== A0A2R8Y455, COMM domain-containing protein in Homo sapiens ==

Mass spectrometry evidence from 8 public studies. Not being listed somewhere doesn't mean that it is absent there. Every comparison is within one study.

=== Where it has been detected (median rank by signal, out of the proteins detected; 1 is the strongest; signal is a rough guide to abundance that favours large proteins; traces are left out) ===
Kasumi-1 cells — #2600 of 4200 (1 study)
gingival fibroblasts (Homo sapiens with Human alphaherpesvirus 1) — #2900 of 5200 (1 study)
pancreatic islets — #2900 of 4700 (1 study)
A549-ACE2 cells — #3600 of 6300 (1 study)
A549-ACE2 cells (Homo sapiens with Severe acute respiratory syndrome coronavirus 2) — #3600 of 6300 (1 study)
K029A cells — #4100 of 6300 (1 study)
PSN1 cells — #5100 of 8900 (1 study)

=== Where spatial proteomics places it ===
cytosol — SGBS preadipocytes

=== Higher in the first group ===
formalin-fixed paraffin-embedded vs fresh frozen preservation, in WHO grade I meningioma tumour tissue from patients: 1.6x (n=8)